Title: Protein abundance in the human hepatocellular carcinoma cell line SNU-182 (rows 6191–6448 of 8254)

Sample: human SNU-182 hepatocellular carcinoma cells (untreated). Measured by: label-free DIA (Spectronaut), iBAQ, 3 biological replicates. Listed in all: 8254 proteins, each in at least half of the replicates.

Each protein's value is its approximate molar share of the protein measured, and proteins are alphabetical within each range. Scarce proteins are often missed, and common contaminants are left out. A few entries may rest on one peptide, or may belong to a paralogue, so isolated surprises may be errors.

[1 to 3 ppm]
gene	accession	protein name
ACTR5	Q9H9F9	Actin-related protein 5
ADCY9	O60503	Adenylate cyclase type 9
AFAP1L2	Q8N4X5	Actin filament-associated protein 1-like 2
AFTPH	Q6ULP2	Aftiphilin
AGA	P20933	N(4)-(beta-N-acetylglucosaminyl)-L-asparaginase
AGAP1	Q9UPQ3	Arf-GAP with GTPase, ANK repeat and PH domain-containing protein 1
AGGF1	Q8N302	Angiogenic factor with G patch and FHA domains 1
AGPAT5	Q9NUQ2	1-acyl-sn-glycerol-3-phosphate acyltransferase epsilon
ALKBH7	Q9BT30	Alpha-ketoglutarate-dependent dioxygenase alkB homolog 7, mitochondrial
AMOTL1	Q8IY63	Angiomotin-like protein 1
ANK2	Q01484	Ankyrin-2
ANKIB1	Q9P2G1	Ankyrin repeat and IBR domain-containing protein 1
ANKRD30B	Q9BXX2	Ankyrin repeat domain-containing protein 30B
AP5Z1	O43299	AP-5 complex subunit zeta-1
APAF1	O14727	Apoptotic protease-activating factor 1
ARFGEF3	Q5TH69	Brefeldin A-inhibited guanine nucleotide-exchange protein 3
ARHGAP12	Q8IWW6	Rho GTPase-activating protein 12
ARHGAP8	P85298	Rho GTPase-activating protein 8
ARHGEF10	O15013	Rho guanine nucleotide exchange factor 10
ARMC5	Q96C12	Armadillo repeat-containing protein 5
ARMCX1	Q9P291	Armadillo repeat-containing X-linked protein 1
ASAP2	O43150	Arf-GAP with SH3 domain, ANK repeat and PH domain-containing protein 2
ASAP3	Q8TDY4	Arf-GAP with SH3 domain, ANK repeat and PH domain-containing protein 3
ASB6	Q9NWX5	Ankyrin repeat and SOCS box protein 6
ATP11C	Q8NB49	Phospholipid-transporting ATPase IG
BCAS3	Q9H6U6	BCAS3 microtubule associated cell migration factor
BLTP3A	Q6BDS2	Bridge-like lipid transfer protein family member 3A
BTBD2	Q9BX70	BTB/POZ domain-containing protein 2
BUB1	O43683	Mitotic checkpoint serine/threonine-protein kinase BUB1
C19orf47	Q8N9M1	Uncharacterized protein C19orf47
C8orf34	Q49A92	Uncharacterized protein C8orf34
CADPS2	Q86UW7	Calcium-dependent secretion activator 2
CAMK1	Q14012	Calcium/calmodulin-dependent protein kinase type 1
CAMK2B	Q13554	Calcium/calmodulin-dependent protein kinase type II subunit beta
CASKIN2	Q8WXE0	Caskin-2
CBLB	Q13191	E3 ubiquitin-protein ligase CBL-B
CCDC186	Q7Z3E2	Coiled-coil domain-containing protein 186
CCM2	Q9BSQ5	Cerebral cavernous malformations 2 protein
CCND3	P30281	G1/S-specific cyclin-D3
CD58	P19256	Lymphocyte function-associated antigen 3
CD99L2	Q8TCZ2	CD99 antigen-like protein 2
CDKN2AIPNL	Q96HQ2	CDKN2AIP N-terminal-like protein
CDKN2B	P42772	Cyclin-dependent kinase 4 inhibitor B
CENPA	P49450	Histone H3-like centromeric protein A
CENPB	P07199	Major centromere autoantigen B
CEP250	Q9BV73	Centrosome-associated protein CEP250
CFI	P05156	Complement factor I
CIC	Q96RK0	Protein capicua homolog
CIT	O14578	Citron Rho-interacting kinase
CLK3	P49761	Dual specificity protein kinase CLK3
CNOT6L	Q96LI5	CCR4-NOT transcription complex subunit 6-like
CTCF	P49711	Transcriptional repressor CTCF
CTSF	Q9UBX1	Cathepsin F
CUEDC2	Q9H467	CUE domain-containing protein 2
CUL7	Q14999	Cullin-7
DCP1B	Q8IZD4	mRNA-decapping enzyme 1B
DFFB	O76075	DNA fragmentation factor subunit beta
DKK1	O94907	Dickkopf-related protein 1
DMWD	Q09019	Dystrophia myotonica WD repeat-containing protein
DOK1	Q99704	Docking protein 1
DSC2	Q02487	Desmocollin-2
DVL1	O14640	Segment polarity protein dishevelled homolog DVL-1
EDRF1	Q3B7T1	Erythroid differentiation-related factor 1
EIF1B	O60739	Eukaryotic translation initiation factor 1b
EMC9	Q9Y3B6	ER membrane protein complex subunit 9
EP400	Q96L91	E1A-binding protein p400
ERCC5	P28715	DNA excision repair protein ERCC-5
ETFDH	Q16134	Electron transfer flavoprotein-ubiquinone oxidoreductase, mitochondrial
ETNPPL	Q8TBG4	Ethanolamine-phosphate phospho-lyase
ETV6	P41212	Transcription factor ETV6
FAM117B	Q6P1L5	Protein FAM117B
FAM120C	Q9NX05	Constitutive coactivator of PPAR-gamma-like protein 2
FAM184A	Q8NB25	Protein FAM184A
FAM76B	Q5HYJ3	Protein FAM76B
FAM83B	Q5T0W9	Protein FAM83B
FBXL6	Q8N531	F-box/LRR-repeat protein 6
FHIP1B	Q8N612	FHF complex subunit HOOK-interacting protein 1B
FIZ1	Q96SL8	Flt3-interacting zinc finger protein 1
FMNL3	Q8IVF7	Formin-like protein 3
FOXJ3	Q9UPW0	Forkhead box protein J3
FOXP4	Q8IVH2	Forkhead box protein P4
GABPB1	Q06547	GA-binding protein subunit beta-1
GALK2	Q01415	N-acetylgalactosamine kinase
GATA6	Q92908	Transcription factor GATA-6
GNG5	P63218	Guanine nucleotide-binding protein G(I)/G(S)/G(O) subunit gamma-5
GPR180	Q86V85	Integral membrane protein GPR180
GTF2H5	Q6ZYL4	General transcription factor IIH subunit 5
HDAC8	Q9BY41	Histone deacetylase 8
HEG1	Q9ULI3	Protein HEG homolog 1
HJURP	Q8NCD3	Holliday junction recognition protein
HPDL	Q96IR7	4-hydroxyphenylpyruvate dioxygenase-like protein
HPS3	Q969F9	BLOC-2 complex member HPS3
HSBP1	O75506	Heat shock factor-binding protein 1
ICA1	Q05084	Islet cell autoantigen 1
IFIT5	Q13325	Interferon-induced protein with tetratricopeptide repeats 5
IFT122	Q9HBG6	Intraflagellar transport protein 122 homolog
IKBKB	O14920	Inhibitor of nuclear factor kappa-B kinase subunit beta
INPP5K	Q9BT40	Inositol polyphosphate 5-phosphatase K
INSR	P06213	Insulin receptor
INTS2	Q9H0H0	Integrator complex subunit 2
INTS4	Q96HW7	Integrator complex subunit 4
INTS9	Q9NV88	Integrator complex subunit 9
ITGB1BP2	Q9UKP3	Integrin beta-1-binding protein 2
JADE2	Q9NQC1	E3 ubiquitin-protein ligase Jade-2
KDM1B	Q8NB78	Lysine-specific histone demethylase 2
KDM4A	O75164	Lysine-specific demethylase 4A
KIF5C	O60282	Kinesin heavy chain isoform 5C
KLHDC4	Q8TBB5	Kelch domain-containing protein 4
KLHL42	Q9P2K6	Kelch-like protein 42
KLHL7	Q8IXQ5	Kelch-like protein 7
KRIT1	O00522	Krev interaction trapped protein 1
LETMD1	Q6P1Q0	LETM1 domain-containing protein 1
LIN9	Q5TKA1	Protein lin-9 homolog
LPCAT3	Q6P1A2	Lysophospholipid acyltransferase 5
LRCH1	Q9Y2L9	Leucine-rich repeat and calponin homology domain-containing protein 1
LSM11	P83369	U7 snRNA-associated Sm-like protein LSm11
LTBP1	Q14766	Latent-transforming growth factor beta-binding protein 1
LYRM2	Q9NU23	LYR motif-containing protein 2
MACO1	Q8N5G2	Macoilin
MAN2B2	Q9Y2E5	Epididymis-specific alpha-mannosidase
MAP3K11	Q16584	Mitogen-activated protein kinase kinase kinase 11
MAPKAPK3	Q16644	MAP kinase-activated protein kinase 3
MASTL	Q96GX5	Serine/threonine-protein kinase greatwall
MBP	P02686	Myelin basic protein
MDN1	Q9NU22	Midasin
MED23	Q9ULK4	Mediator of RNA polymerase II transcription subunit 23
MED9	Q9NWA0	Mediator of RNA polymerase II transcription subunit 9
METTL8	Q9H825	tRNA N(3)-cytidine methyltransferase METTL8, mitochondrial
MGAT4B	Q9UQ53	Alpha-1,3-mannosyl-glycoprotein 4-beta-N-acetylglucosaminyltransferase B
MIB1	Q86YT6	E3 ubiquitin-protein ligase MIB1
MKNK1	Q9BUB5	MAP kinase-interacting serine/threonine-protein kinase 1
MRTFA	Q969V6	Myocardin-related transcription factor A
MTARC1	Q5VT66	Mitochondrial amidoxime-reducing component 1
MTIF3	Q9H2K0	Translation initiation factor IF-3, mitochondrial
MTMR9	Q96QG7	Myotubularin-related protein 9
MTNAP1	Q9BSJ5	Mitochondrial nucleoid-associated protein 1
MTSS2	Q765P7	Protein MTSS 2
NAA38	Q9BRA0	N-alpha-acetyltransferase 38, NatC auxiliary subunit
NCOA2	Q15596	Nuclear receptor coactivator 2
NDOR1	Q9UHB4	NADPH-dependent diflavin oxidoreductase 1
NEDD4	P46934	E3 ubiquitin-protein ligase NEDD4
NEDD4L	Q96PU5	E3 ubiquitin-protein ligase NEDD4-like
NHS	Q6T4R5	Actin remodeling regulator NHS
NHSL1	Q5SYE7	NHS-like protein 1
NUDT8	Q8WV74	Mitochondrial coenzyme A diphosphatase NUDT8
NYNRIN	Q9P2P1	Protein NYNRIN
OPLAH	O14841	5-oxoprolinase
OSBPL1A	Q9BXW6	Oxysterol-binding protein-related protein 1
OTUD5	Q96G74	OTU domain-containing protein 5
PABPC5	Q96DU9	Polyadenylate-binding protein 5
PARP14	Q460N5	Protein mono-ADP-ribosyltransferase PARP14
PBX1	P40424	Pre-B-cell leukemia transcription factor 1
PCNT	O95613	Pericentrin
PEX16	Q9Y5Y5	Peroxisomal membrane protein PEX16
PHAF1	Q9BSU1	Phagosome assembly factor 1
PHF3	Q92576	PHD finger protein 3
PHRF1	Q9P1Y6	PHD and RING finger domain-containing protein 1
PHYH	O14832	Phytanoyl-CoA dioxygenase, peroxisomal
PIAS2	O75928	E3 SUMO-protein ligase PIAS2
PIK3AP1	Q6ZUJ8	Phosphoinositide 3-kinase adapter protein 1
PKD2	Q13563	Polycystin-2
PLCB1	Q9NQ66	1-phosphatidylinositol 4,5-bisphosphate phosphodiesterase beta-1
PLD6	Q8N2A8	Mitochondrial cardiolipin hydrolase
PMEPA1	Q969W9	Protein TMEPAI
POLG2	Q9UHN1	DNA polymerase subunit gamma-2
POLR3E	Q9NVU0	DNA-directed RNA polymerase III subunit RPC5
POLRMT	O00411	DNA-directed RNA polymerase, mitochondrial
PPM1L	Q5SGD2	Protein phosphatase 1L
PPP1R13B	Q96KQ4	Apoptosis-stimulating of p53 protein 1
PPP1R16A	Q96I34	Protein phosphatase 1 regulatory subunit 16A
PRAG1	Q86YV5	Inactive tyrosine-protein kinase PRAG1
PRKAG2	Q9UGJ0	5'-AMP-activated protein kinase subunit gamma-2
PRKCZ	Q05513	Protein kinase C zeta type
PRR11	Q96HE9	Proline-rich protein 11
PRTFDC1	Q9NRG1	Phosphoribosyltransferase domain-containing protein 1
PSMC3IP	Q9P2W1	Homologous-pairing protein 2 homolog
PSRC1	Q6PGN9	Proline/serine-rich coiled-coil protein 1
PUS3	Q9BZE2	tRNA pseudouridine(38/39) synthase
RAB3IP	Q96QF0	Rab-3A-interacting protein
RB1CC1	Q8TDY2	RB1-inducible coiled-coil protein 1
RERE	Q9P2R6	Arginine-glutamic acid dipeptide repeats protein
RFXAP	O00287	Regulatory factor X-associated protein
RGP1	Q92546	RAB6A-GEF complex partner protein 2
RNF149	Q8NC42	E3 ubiquitin-protein ligase RNF149
RNF170	Q96K19	E3 ubiquitin-protein ligase RNF170
RPAP2	Q8IXW5	Putative RNA polymerase II subunit B1 CTD phosphatase RPAP2
RPS6KA4	O75676	Ribosomal protein S6 kinase alpha-4
RSBN1	Q5VWQ0	Lysine-specific demethylase 9
SCD5	Q86SK9	Stearoyl-CoA desaturase 5
SDCBP2	Q9H190	Syntenin-2
SEC11C	Q9BY50	Signal peptidase complex catalytic subunit SEC11C
SERPING1	P05155	Plasma protease C1 inhibitor
SETD2	Q9BYW2	Histone-lysine N-methyltransferase SETD2
SH3D19	Q5HYK7	SH3 domain-containing protein 19
SLC27A1	Q6PCB7	Long-chain fatty acid transport protein 1
SLC2A6	Q9UGQ3	Solute carrier family 2, facilitated glucose transporter member 6
SLC30A6	Q6NXT4	Zinc transporter 6
SLC44A2	Q8IWA5	Choline transporter-like protein 2
SLC9A1	P19634	Sodium/hydrogen exchanger 1
SMG1	Q96Q15	Serine/threonine-protein kinase SMG1
SMG5	Q9UPR3	Nonsense-mediated mRNA decay factor SMG5
SMYD4	Q8IYR2	Protein-lysine N-methyltransferase SMYD4
SNX13	Q9Y5W8	Sorting nexin-13
SNX21	Q969T3	Sorting nexin-21
SPHK1	Q9NYA1	Sphingosine kinase 1
ST3GAL5	Q9UNP4	Lactosylceramide alpha-2,3-sialyltransferase
STAG1	Q8WVM7	Cohesin subunit SA-1
STARD4	Q96DR4	StAR-related lipid transfer protein 4
STIL	Q15468	SCL-interrupting locus protein
STYX	Q8WUJ0	Serine/threonine/tyrosine-interacting protein
SULF2	Q8IWU5	Extracellular sulfatase Sulf-2
SYDE1	Q6ZW31	Rho GTPase-activating protein SYDE1
SYNGR1	O43759	Synaptogyrin-1
TAF12	Q16514	Transcription initiation factor TFIID subunit 12
TAF2	Q6P1X5	Transcription initiation factor TFIID subunit 2
TAF5L	O75529	TAF5-like RNA polymerase II p300/CBP-associated factor-associated factor 65 kDa subunit 5L
TBC1D22B	Q9NU19	TBC1 domain family member 22B
TBX1	O43435	T-box transcription factor TBX1
TCF20	Q9UGU0	Transcription factor 20
TDRD7	Q8NHU6	Tudor domain-containing protein 7
TENM3	Q9P273	Teneurin-3
TESC	Q96BS2	Calcineurin B homologous protein 3
TEX2	Q8IWB9	Testis-expressed protein 2
TGFBRAP1	Q8WUH2	Transforming growth factor-beta receptor-associated protein 1
THBS2	P35442	Thrombospondin-2
TIPIN	Q9BVW5	TIMELESS-interacting protein
TLK2	Q86UE8	Serine/threonine-protein kinase tousled-like 2
TMEM120A	Q9BXJ8	Transmembrane protein 120A
TMEM169	Q96HH4	Transmembrane protein 169
TNIK	Q9UKE5	TRAF2 and NCK-interacting protein kinase
TNIP1	Q15025	TNFAIP3-interacting protein 1
TOPBP1	Q92547	DNA topoisomerase 2-binding protein 1
TRIM21	P19474	E3 ubiquitin-protein ligase TRIM21
TSPAN2	O60636	Tetraspanin-2
TTPAL	Q9BTX7	Alpha-tocopherol transfer protein-like
TTYH3	Q9C0H2	Protein tweety homolog 3
TUT1	Q9H6E5	Speckle targeted PIP5K1A-regulated poly(A) polymerase
TXNL4A	P83876	Thioredoxin-like protein 4A
TXNL4B	Q9NX01	Thioredoxin-like protein 4B
UBAC1	Q9BSL1	Ubiquitin-associated domain-containing protein 1
UBR1	Q8IWV7	E3 ubiquitin-protein ligase UBR1
UBR2	Q8IWV8	E3 ubiquitin-protein ligase UBR2
UCK1	Q9HA47	Uridine-cytidine kinase 1
UMAD1	C9J7I0	UBAP1-MVB12-associated (UMA)-domain containing protein 1
USP40	Q9NVE5	Ubiquitin carboxyl-terminal hydrolase 40
WAC	Q9BTA9	WW domain-containing adapter protein with coiled-coil
WDCP	Q9H6R7	WD repeat and coiled-coil-containing protein
WRAP53	Q9BUR4	Telomerase Cajal body protein 1
YBX2	Q9Y2T7	Y-box-binding protein 2
ZBTB33	Q86T24	Transcriptional regulator Kaiso
ZCCHC17	Q9NP64	Zinc finger CCHC domain-containing protein 17
ZDHHC20	Q5W0Z9	Palmitoyltransferase ZDHHC20
ZFYVE1	Q9HBF4	Zinc finger FYVE domain-containing protein 1
ZMYND11	Q15326	Zinc finger MYND domain-containing protein 11
ZNF516	Q92618	Zinc finger protein 516
ZNF609	O15014	Zinc finger protein 609
ZNF687	Q8N1G0	Zinc finger protein 687
ZSCAN18	Q8TBC5	Zinc finger and SCAN domain-containing protein 18